**Bos taurus GAPDHS, Glyceraldehyde-3-phosphate dehydrogenase, testis-specific**

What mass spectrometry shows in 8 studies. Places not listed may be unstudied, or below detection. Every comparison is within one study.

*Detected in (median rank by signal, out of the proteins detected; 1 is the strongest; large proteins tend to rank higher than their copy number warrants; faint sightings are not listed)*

  sperm | #6 of 1700 (3 studies, 3 to 11)
  skeletal muscle | #130 of 940 (1 study)
  liver | #270 of 720 (1 study)
  rumen wall | #260 of 560 (1 study)
  longissimus thoracis muscle | #350 of 600 (1 study)
  kidney | #1800 of 5200 (1 study)

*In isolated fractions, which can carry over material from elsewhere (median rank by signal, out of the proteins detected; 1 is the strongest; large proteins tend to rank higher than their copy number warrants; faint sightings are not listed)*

  oviduct, decellularized extracellular matrix | #740 of 2500 (1 study)